ftsA – Cell division protein FtsA, Bordetella pertussis [Q7VUQ7]

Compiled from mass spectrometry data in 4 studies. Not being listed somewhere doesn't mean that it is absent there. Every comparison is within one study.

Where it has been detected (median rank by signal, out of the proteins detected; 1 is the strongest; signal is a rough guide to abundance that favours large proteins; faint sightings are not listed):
cultured cells | rank 180 of 1500 (4 studies, 77 to 220)

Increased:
Bordetella pertussis Tohama I cultured in Steiner-Scholte medium; hfq deletion vs wild type, both in iron-depleted medium: 3.1x (n=4)
Bordetella pertussis Tohama I cultured in Steiner-Scholte medium; iron-depleted vs iron-replete medium, hfq mutant: 2.8x (n=4)